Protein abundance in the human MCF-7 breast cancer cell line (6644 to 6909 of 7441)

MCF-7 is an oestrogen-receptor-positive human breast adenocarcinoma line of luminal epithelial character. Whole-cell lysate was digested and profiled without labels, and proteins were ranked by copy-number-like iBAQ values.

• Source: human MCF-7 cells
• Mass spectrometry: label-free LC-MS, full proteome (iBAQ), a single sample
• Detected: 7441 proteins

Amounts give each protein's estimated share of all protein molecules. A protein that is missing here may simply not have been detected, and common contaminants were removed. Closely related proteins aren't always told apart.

{"rank": 6644, "symbol": "ANKRD11", "abundance (ppm)": 1.3}
{"rank": 6645, "symbol": "UTP6", "abundance (ppm)": 1.3}
{"rank": 6646, "symbol": "MGLL", "abundance (ppm)": 1.3}
{"rank": 6647, "symbol": "GRAMD4", "abundance (ppm)": 1.3}
{"rank": 6648, "symbol": "PCDH17", "abundance (ppm)": 1.3}
{"rank": 6649, "symbol": "ITGB4", "abundance (ppm)": 1.3}
{"rank": 6650, "symbol": "CTSG", "abundance (ppm)": 1.3}
{"rank": 6651, "symbol": "ABCC5", "abundance (ppm)": 1.3}
{"rank": 6652, "symbol": "WDR47", "abundance (ppm)": 1.3}
{"rank": 6653, "symbol": "DNA2", "abundance (ppm)": 1.3}
{"rank": 6654, "symbol": "SENP8", "abundance (ppm)": 1.3}
{"rank": 6655, "symbol": "RBM4B", "abundance (ppm)": 1.3}
{"rank": 6656, "symbol": "ZNF581", "abundance (ppm)": 1.3}
{"rank": 6657, "symbol": "CD2", "abundance (ppm)": 1.3}
{"rank": 6658, "symbol": "CAPN15", "abundance (ppm)": 1.2}
{"rank": 6659, "symbol": "RAVER2", "abundance (ppm)": 1.2}
{"rank": 6660, "symbol": "CRAMP1", "abundance (ppm)": 1.2}
{"rank": 6661, "symbol": "OBI1", "abundance (ppm)": 1.2}
{"rank": 6662, "symbol": "SORBS3", "abundance (ppm)": 1.2}
{"rank": 6663, "symbol": "SNX13", "abundance (ppm)": 1.2}
{"rank": 6664, "symbol": "PGBD5", "abundance (ppm)": 1.2}
{"rank": 6665, "symbol": "SNRNP35", "abundance (ppm)": 1.2}
{"rank": 6666, "symbol": "TAF1B", "abundance (ppm)": 1.2}
{"rank": 6667, "symbol": "TRERF1", "abundance (ppm)": 1.2}
{"rank": 6668, "symbol": "VGLL4", "abundance (ppm)": 1.2}
{"rank": 6669, "symbol": "NEK4", "abundance (ppm)": 1.2}
{"rank": 6670, "symbol": "SLC5A3", "abundance (ppm)": 1.2}
{"rank": 6671, "symbol": "LZTS2", "abundance (ppm)": 1.2}
{"rank": 6672, "symbol": "TFAP2B", "abundance (ppm)": 1.2}
{"rank": 6673, "symbol": "NUP42", "abundance (ppm)": 1.2}
{"rank": 6674, "symbol": "TCF7L2", "abundance (ppm)": 1.2}
{"rank": 6675, "symbol": "SKA3", "abundance (ppm)": 1.2}
{"rank": 6676, "symbol": "ETNK1", "abundance (ppm)": 1.2}
{"rank": 6677, "symbol": "RUBCN", "abundance (ppm)": 1.2}
{"rank": 6678, "symbol": "LSM11", "abundance (ppm)": 1.2}
{"rank": 6679, "symbol": "NDEL1", "abundance (ppm)": 1.2}
{"rank": 6680, "symbol": "COL21A1", "abundance (ppm)": 1.2}
{"rank": 6681, "symbol": "ATP8B1", "abundance (ppm)": 1.2}
{"rank": 6682, "symbol": "PPFIBP2", "abundance (ppm)": 1.2}
{"rank": 6683, "symbol": "EME1", "abundance (ppm)": 1.2}
{"rank": 6684, "symbol": "DROSHA", "abundance (ppm)": 1.2}
{"rank": 6685, "symbol": "POC1A", "abundance (ppm)": 1.2}
{"rank": 6686, "symbol": "CRY1", "abundance (ppm)": 1.2}
{"rank": 6687, "symbol": "GABPB2", "abundance (ppm)": 1.2}
{"rank": 6688, "symbol": "MPHOSPH9", "abundance (ppm)": 1.2}
{"rank": 6689, "symbol": "C1orf159", "abundance (ppm)": 1.2}
{"rank": 6690, "symbol": "MFGE8", "abundance (ppm)": 1.2}
{"rank": 6691, "symbol": "LZIC", "abundance (ppm)": 1.2}
{"rank": 6692, "symbol": "RAPGEF1", "abundance (ppm)": 1.2}
{"rank": 6693, "symbol": "NCOA7", "abundance (ppm)": 1.2}
{"rank": 6694, "symbol": "ZNF771", "abundance (ppm)": 1.2}
{"rank": 6695, "symbol": "ESPL1", "abundance (ppm)": 1.2}
{"rank": 6696, "symbol": "DCAF15", "abundance (ppm)": 1.2}
{"rank": 6697, "symbol": "SKAP2", "abundance (ppm)": 1.2}
{"rank": 6698, "symbol": "HDAC10", "abundance (ppm)": 1.2}
{"rank": 6699, "symbol": "MYO19", "abundance (ppm)": 1.2}
{"rank": 6700, "symbol": "SERPINB9", "abundance (ppm)": 1.2}
{"rank": 6701, "symbol": "ANTXR2", "abundance (ppm)": 1.2}
{"rank": 6702, "symbol": "BCOR", "abundance (ppm)": 1.2}
{"rank": 6703, "symbol": "SETD1B", "abundance (ppm)": 1.2}
{"rank": 6704, "symbol": "HYCC1", "abundance (ppm)": 1.2}
{"rank": 6705, "symbol": "SARDH", "abundance (ppm)": 1.2}
{"rank": 6706, "symbol": "PRAG1", "abundance (ppm)": 1.2}
{"rank": 6707, "symbol": "GPC1", "abundance (ppm)": 1.2}
{"rank": 6708, "symbol": "TECPR2", "abundance (ppm)": 1.2}
{"rank": 6709, "symbol": "OSBPL6", "abundance (ppm)": 1.2}
{"rank": 6710, "symbol": "MGAT4B", "abundance (ppm)": 1.2}
{"rank": 6711, "symbol": "PDE4A", "abundance (ppm)": 1.1}
{"rank": 6712, "symbol": "ATP23", "abundance (ppm)": 1.1}
{"rank": 6713, "symbol": "PGM2L1", "abundance (ppm)": 1.1}
{"rank": 6714, "symbol": "MPND", "abundance (ppm)": 1.1}
{"rank": 6715, "symbol": "AHDC1", "abundance (ppm)": 1.1}
{"rank": 6716, "symbol": "P2RY2", "abundance (ppm)": 1.1}
{"rank": 6717, "symbol": "MKNK1", "abundance (ppm)": 1.1}
{"rank": 6718, "symbol": "CACNA1B", "abundance (ppm)": 1.1}
{"rank": 6719, "symbol": "GNE", "abundance (ppm)": 1.1}
{"rank": 6720, "symbol": "INPP5B", "abundance (ppm)": 1.1}
{"rank": 6721, "symbol": "HJURP", "abundance (ppm)": 1.1}
{"rank": 6722, "symbol": "ERICH1", "abundance (ppm)": 1.1}
{"rank": 6723, "symbol": "ARHGAP25", "abundance (ppm)": 1.1}
{"rank": 6724, "symbol": "CD82", "abundance (ppm)": 1.1}
{"rank": 6725, "symbol": "LATS1", "abundance (ppm)": 1.1}
{"rank": 6726, "symbol": "MKRN2", "abundance (ppm)": 1.1}
{"rank": 6727, "symbol": "ICE2", "abundance (ppm)": 1.1}
{"rank": 6728, "symbol": "ADAM11", "abundance (ppm)": 1.1}
{"rank": 6729, "symbol": "CD300A", "abundance (ppm)": 1.1}
{"rank": 6730, "symbol": "PCSK1N", "abundance (ppm)": 1.1}
{"rank": 6731, "symbol": "TGFBR1", "abundance (ppm)": 1.1}
{"rank": 6732, "symbol": "PRRT3", "abundance (ppm)": 1.1}
{"rank": 6733, "symbol": "MELTF", "abundance (ppm)": 1.1}
{"rank": 6734, "symbol": "ZNF362", "abundance (ppm)": 1.1}
{"rank": 6735, "symbol": "OSBPL3", "abundance (ppm)": 1.1}
{"rank": 6736, "symbol": "MOSPD3", "abundance (ppm)": 1.1}
{"rank": 6737, "symbol": "ADCY9", "abundance (ppm)": 1.1}
{"rank": 6738, "symbol": "GRAMD2B", "abundance (ppm)": 1.1}
{"rank": 6739, "symbol": "TBC1D2", "abundance (ppm)": 1.1}
{"rank": 6740, "symbol": "LRRC8B", "abundance (ppm)": 1.1}
{"rank": 6741, "symbol": "DYNC2I1", "abundance (ppm)": 1.1}
{"rank": 6742, "symbol": "TMEM219", "abundance (ppm)": 1.1}
{"rank": 6743, "symbol": "ZBTB24", "abundance (ppm)": 1.1}
{"rank": 6744, "symbol": "KIF7", "abundance (ppm)": 1.1}
{"rank": 6745, "symbol": "FARP2", "abundance (ppm)": 1.1}
{"rank": 6746, "symbol": "FAM117A", "abundance (ppm)": 1.1}
{"rank": 6747, "symbol": "PHLPP1", "abundance (ppm)": 1.1}
{"rank": 6748, "symbol": "RC3H1", "abundance (ppm)": 1.1}
{"rank": 6749, "symbol": "SPHK2", "abundance (ppm)": 1.1}
{"rank": 6750, "symbol": "JAM2", "abundance (ppm)": 1.1}
{"rank": 6751, "symbol": "GLI2", "abundance (ppm)": 1.1}
{"rank": 6752, "symbol": "RRAS", "abundance (ppm)": 1.1}
{"rank": 6753, "symbol": "ABHD17A", "abundance (ppm)": 1.1}
{"rank": 6754, "symbol": "GLUD2", "abundance (ppm)": 1.1}
{"rank": 6755, "symbol": "ASTE1", "abundance (ppm)": 1.1}
{"rank": 6756, "symbol": "ANK2", "abundance (ppm)": 1.1}
{"rank": 6757, "symbol": "MOXD1", "abundance (ppm)": 1.1}
{"rank": 6758, "symbol": "EFCAB7", "abundance (ppm)": 1.1}
{"rank": 6759, "symbol": "VPS13B", "abundance (ppm)": 1.1}
{"rank": 6760, "symbol": "CARNMT1", "abundance (ppm)": 1.1}
{"rank": 6761, "symbol": "DYNC2LI1", "abundance (ppm)": 1.1}
{"rank": 6762, "symbol": "PLXNA3", "abundance (ppm)": 1.1}
{"rank": 6763, "symbol": "NBEA", "abundance (ppm)": 1.1}
{"rank": 6764, "symbol": "TTC17", "abundance (ppm)": 1.1}
{"rank": 6765, "symbol": "NFKBIB", "abundance (ppm)": 1.1}
{"rank": 6766, "symbol": "SEMA4A", "abundance (ppm)": 1}
{"rank": 6767, "symbol": "FIG4", "abundance (ppm)": 1}
{"rank": 6768, "symbol": "FPGS", "abundance (ppm)": 1}
{"rank": 6769, "symbol": "SNAP25", "abundance (ppm)": 1}
{"rank": 6770, "symbol": "OBSL1", "abundance (ppm)": 1}
{"rank": 6771, "symbol": "EFCAB14", "abundance (ppm)": 1}
{"rank": 6772, "symbol": "PCDHGC3", "abundance (ppm)": 1}
{"rank": 6773, "symbol": "SYNGR3", "abundance (ppm)": 1}
{"rank": 6774, "symbol": "TRPC4AP", "abundance (ppm)": 1}
{"rank": 6775, "symbol": "LYST", "abundance (ppm)": 1}
{"rank": 6776, "symbol": "PLCB1", "abundance (ppm)": 1}
{"rank": 6777, "symbol": "GPAM", "abundance (ppm)": 1}
{"rank": 6778, "symbol": "CTDNEP1", "abundance (ppm)": 1}
{"rank": 6779, "symbol": "AHCTF1", "abundance (ppm)": 1}
{"rank": 6780, "symbol": "HECA", "abundance (ppm)": 1}
{"rank": 6781, "symbol": "SHQ1", "abundance (ppm)": 1}
{"rank": 6782, "symbol": "MYT1", "abundance (ppm)": 1}
{"rank": 6783, "symbol": "GCFC2", "abundance (ppm)": 1}
{"rank": 6784, "symbol": "LIPT1", "abundance (ppm)": 1}
{"rank": 6785, "symbol": "ARMCX5", "abundance (ppm)": 1}
{"rank": 6786, "symbol": "TFE3", "abundance (ppm)": 1}
{"rank": 6787, "symbol": "DEPDC5", "abundance (ppm)": 1}
{"rank": 6788, "symbol": "PIGQ", "abundance (ppm)": 1}
{"rank": 6789, "symbol": "NEFH", "abundance (ppm)": 1}
{"rank": 6790, "symbol": "EXOG", "abundance (ppm)": 1}
{"rank": 6791, "symbol": "ICOSLG", "abundance (ppm)": 1}
{"rank": 6792, "symbol": "EXTL3", "abundance (ppm)": 1}
{"rank": 6793, "symbol": "FMNL3", "abundance (ppm)": 1}
{"rank": 6794, "symbol": "CASKIN1", "abundance (ppm)": 1}
{"rank": 6795, "symbol": "CMTR2", "abundance (ppm)": 1}
{"rank": 6796, "symbol": "ACTA1/ACTC1/ACTA2/…", "abundance (ppm)": 1}
{"rank": 6797, "symbol": "RNF170", "abundance (ppm)": 1}
{"rank": 6798, "symbol": "PTPN3", "abundance (ppm)": 1}
{"rank": 6799, "symbol": "ZBTB17", "abundance (ppm)": 1}
{"rank": 6800, "symbol": "HYKK", "abundance (ppm)": 1}
{"rank": 6801, "symbol": "DIXDC1", "abundance (ppm)": 1}
{"rank": 6802, "symbol": "WRN", "abundance (ppm)": 1}
{"rank": 6803, "symbol": "AFG1L", "abundance (ppm)": 0.99}
{"rank": 6804, "symbol": "NOL4", "abundance (ppm)": 0.99}
{"rank": 6805, "symbol": "CLIP2", "abundance (ppm)": 0.98}
{"rank": 6806, "symbol": "CDH2", "abundance (ppm)": 0.98}
{"rank": 6807, "symbol": "ENDOD1", "abundance (ppm)": 0.98}
{"rank": 6808, "symbol": "ARHGEF17", "abundance (ppm)": 0.98}
{"rank": 6809, "symbol": "GLI4", "abundance (ppm)": 0.98}
{"rank": 6810, "symbol": "MBOAT1", "abundance (ppm)": 0.98}
{"rank": 6811, "symbol": "COL6A1", "abundance (ppm)": 0.97}
{"rank": 6812, "symbol": "KIF14", "abundance (ppm)": 0.97}
{"rank": 6813, "symbol": "TAF1C", "abundance (ppm)": 0.97}
{"rank": 6814, "symbol": "POLK", "abundance (ppm)": 0.97}
{"rank": 6815, "symbol": "FAM118B", "abundance (ppm)": 0.96}
{"rank": 6816, "symbol": "HCFC2", "abundance (ppm)": 0.96}
{"rank": 6817, "symbol": "TUBGCP5", "abundance (ppm)": 0.96}
{"rank": 6818, "symbol": "CALCOCO1", "abundance (ppm)": 0.96}
{"rank": 6819, "symbol": "LIMCH1", "abundance (ppm)": 0.96}
{"rank": 6820, "symbol": "SARAF", "abundance (ppm)": 0.96}
{"rank": 6821, "symbol": "ZFAND5", "abundance (ppm)": 0.96}
{"rank": 6822, "symbol": "SECISBP2L", "abundance (ppm)": 0.96}
{"rank": 6823, "symbol": "FCHO1", "abundance (ppm)": 0.96}
{"rank": 6824, "symbol": "ATXN7", "abundance (ppm)": 0.96}
{"rank": 6825, "symbol": "BTBD9", "abundance (ppm)": 0.96}
{"rank": 6826, "symbol": "MATK", "abundance (ppm)": 0.95}
{"rank": 6827, "symbol": "ZNF507", "abundance (ppm)": 0.95}
{"rank": 6828, "symbol": "ALKBH8", "abundance (ppm)": 0.95}
{"rank": 6829, "symbol": "MYSM1", "abundance (ppm)": 0.95}
{"rank": 6830, "symbol": "APLF", "abundance (ppm)": 0.95}
{"rank": 6831, "symbol": "GRAMD1A", "abundance (ppm)": 0.95}
{"rank": 6832, "symbol": "VPS13D", "abundance (ppm)": 0.95}
{"rank": 6833, "symbol": "NKIRAS1", "abundance (ppm)": 0.95}
{"rank": 6834, "symbol": "INVS", "abundance (ppm)": 0.95}
{"rank": 6835, "symbol": "RALGDS", "abundance (ppm)": 0.94}
{"rank": 6836, "symbol": "DTX2", "abundance (ppm)": 0.94}
{"rank": 6837, "symbol": "TFEB", "abundance (ppm)": 0.94}
{"rank": 6838, "symbol": "ZFYVE26", "abundance (ppm)": 0.94}
{"rank": 6839, "symbol": "PCOLCE", "abundance (ppm)": 0.94}
{"rank": 6840, "symbol": "GMPR", "abundance (ppm)": 0.93}
{"rank": 6841, "symbol": "N4BP2", "abundance (ppm)": 0.93}
{"rank": 6842, "symbol": "TRAF5", "abundance (ppm)": 0.93}
{"rank": 6843, "symbol": "SLC46A1", "abundance (ppm)": 0.93}
{"rank": 6844, "symbol": "WDFY3", "abundance (ppm)": 0.93}
{"rank": 6845, "symbol": "OSBPL7", "abundance (ppm)": 0.93}
{"rank": 6846, "symbol": "IL1RAP", "abundance (ppm)": 0.93}
{"rank": 6847, "symbol": "STRA6", "abundance (ppm)": 0.93}
{"rank": 6848, "symbol": "CCDC186", "abundance (ppm)": 0.93}
{"rank": 6849, "symbol": "PAK1", "abundance (ppm)": 0.93}
{"rank": 6850, "symbol": "DOT1L", "abundance (ppm)": 0.92}
{"rank": 6851, "symbol": "ERCC8", "abundance (ppm)": 0.92}
{"rank": 6852, "symbol": "NFATC3", "abundance (ppm)": 0.92}
{"rank": 6853, "symbol": "GALNT11", "abundance (ppm)": 0.91}
{"rank": 6854, "symbol": "MMP2", "abundance (ppm)": 0.91}
{"rank": 6855, "symbol": "CYLD", "abundance (ppm)": 0.91}
{"rank": 6856, "symbol": "SYNJ1", "abundance (ppm)": 0.91}
{"rank": 6857, "symbol": "TWNK", "abundance (ppm)": 0.91}
{"rank": 6858, "symbol": "CENPO", "abundance (ppm)": 0.91}
{"rank": 6859, "symbol": "TFDP2", "abundance (ppm)": 0.91}
{"rank": 6860, "symbol": "SENP1", "abundance (ppm)": 0.91}
{"rank": 6861, "symbol": "CLVS1", "abundance (ppm)": 0.9}
{"rank": 6862, "symbol": "NFASC", "abundance (ppm)": 0.9}
{"rank": 6863, "symbol": "SLIT3", "abundance (ppm)": 0.9}
{"rank": 6864, "symbol": "GPBP1", "abundance (ppm)": 0.9}
{"rank": 6865, "symbol": "MAPK8IP3", "abundance (ppm)": 0.9}
{"rank": 6866, "symbol": "CYP4F11", "abundance (ppm)": 0.9}
{"rank": 6867, "symbol": "RBM12B", "abundance (ppm)": 0.9}
{"rank": 6868, "symbol": "ELK1", "abundance (ppm)": 0.9}
{"rank": 6869, "symbol": "SIPA1L3", "abundance (ppm)": 0.9}
{"rank": 6870, "symbol": "PPIP5K1", "abundance (ppm)": 0.9}
{"rank": 6871, "symbol": "TECPR1", "abundance (ppm)": 0.9}
{"rank": 6872, "symbol": "PFKFB4", "abundance (ppm)": 0.9}
{"rank": 6873, "symbol": "GALT", "abundance (ppm)": 0.89}
{"rank": 6874, "symbol": "NMNAT1", "abundance (ppm)": 0.89}
{"rank": 6875, "symbol": "ADNP2", "abundance (ppm)": 0.88}
{"rank": 6876, "symbol": "SYCP1", "abundance (ppm)": 0.88}
{"rank": 6877, "symbol": "MBD4", "abundance (ppm)": 0.88}
{"rank": 6878, "symbol": "CARMIL2", "abundance (ppm)": 0.88}
{"rank": 6879, "symbol": "KIAA0930", "abundance (ppm)": 0.88}
{"rank": 6880, "symbol": "ZNF740", "abundance (ppm)": 0.88}
{"rank": 6881, "symbol": "MAST3", "abundance (ppm)": 0.88}
{"rank": 6882, "symbol": "IQCE", "abundance (ppm)": 0.87}
{"rank": 6883, "symbol": "NOTCH1", "abundance (ppm)": 0.87}
{"rank": 6884, "symbol": "LHX9", "abundance (ppm)": 0.87}
{"rank": 6885, "symbol": "KIDINS220", "abundance (ppm)": 0.87}
{"rank": 6886, "symbol": "COBL", "abundance (ppm)": 0.87}
{"rank": 6887, "symbol": "CHSY1", "abundance (ppm)": 0.87}
{"rank": 6888, "symbol": "FZR1", "abundance (ppm)": 0.87}
{"rank": 6889, "symbol": "SGSM2", "abundance (ppm)": 0.86}
{"rank": 6890, "symbol": "GPBP1L1", "abundance (ppm)": 0.86}
{"rank": 6891, "symbol": "MAP3K3", "abundance (ppm)": 0.86}
{"rank": 6892, "symbol": "GON4L", "abundance (ppm)": 0.86}
{"rank": 6893, "symbol": "GTPBP8", "abundance (ppm)": 0.86}
{"rank": 6894, "symbol": "FAM110C", "abundance (ppm)": 0.86}
{"rank": 6895, "symbol": "ATF6", "abundance (ppm)": 0.86}
{"rank": 6896, "symbol": "PHF19", "abundance (ppm)": 0.85}
{"rank": 6897, "symbol": "ZBTB14", "abundance (ppm)": 0.85}
{"rank": 6898, "symbol": "SLC4A7", "abundance (ppm)": 0.85}
{"rank": 6899, "symbol": "CDCA5", "abundance (ppm)": 0.85}
{"rank": 6900, "symbol": "UTY", "abundance (ppm)": 0.85}
{"rank": 6901, "symbol": "SEMA4D", "abundance (ppm)": 0.85}
{"rank": 6902, "symbol": "STXBP5", "abundance (ppm)": 0.85}
{"rank": 6903, "symbol": "SNX29", "abundance (ppm)": 0.85}
{"rank": 6904, "symbol": "RNF130", "abundance (ppm)": 0.85}
{"rank": 6905, "symbol": "TANGO2", "abundance (ppm)": 0.84}
{"rank": 6906, "symbol": "PCGF3", "abundance (ppm)": 0.84}
{"rank": 6907, "symbol": "GRB10", "abundance (ppm)": 0.84}
{"rank": 6908, "symbol": "SYNE1", "abundance (ppm)": 0.84}
{"rank": 6909, "symbol": "HCN1", "abundance (ppm)": 0.84}